Serine/threonine-protein phosphatase PP1 isozyme 1 (TOPP1) in Arabidopsis thaliana [P30366]

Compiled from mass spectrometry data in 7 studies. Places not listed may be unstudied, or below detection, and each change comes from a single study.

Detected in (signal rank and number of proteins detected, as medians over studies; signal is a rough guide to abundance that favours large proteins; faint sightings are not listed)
* whole plant; #2500 of 4900 (3 studies, 1600 to 7100)
* seedling; #2500 of 4400 (2 studies, 2100 to 2900)

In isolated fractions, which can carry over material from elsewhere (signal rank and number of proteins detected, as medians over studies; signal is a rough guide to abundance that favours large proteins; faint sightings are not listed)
* cell suspension culture, soluble fraction; #1800 of 6000 (1 study)

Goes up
* Arabidopsis thaliana Col-0 plants; nitrogen starvation vs control with nitrogen: 3.2× (n=4)
* Arabidopsis thaliana plants; nitrogen starvation vs control with nitrogen, in atg5 knockout: 1.7× (n=4)
* Arabidopsis thaliana plants; nitrogen starvation vs control with nitrogen, in atg7 knockout: 3.9× (n=4)
* Arabidopsis thaliana plants; nitrogen starvation vs control with nitrogen, in atg8 nine-gene mutant: 4.2× (n=4)

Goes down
* Arabidopsis thaliana plants; carbon starvation vs control with carbon, in atg7 knockout: 1.9× (n=4)
* Arabidopsis thaliana plants; carbon starvation vs control with carbon, in atg8 nine-gene mutant: 1.7× (n=4)

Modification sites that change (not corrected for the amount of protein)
* K12 ubiquitination (K-ε-GG) (P30366): 10-day-old Arabidopsis thaliana seedlings; dexamethasone (10 µM, 6 h, VND7 induction) vs mock, in VND7-VP16-GR line: quantified only in VND7 DEX (n=4)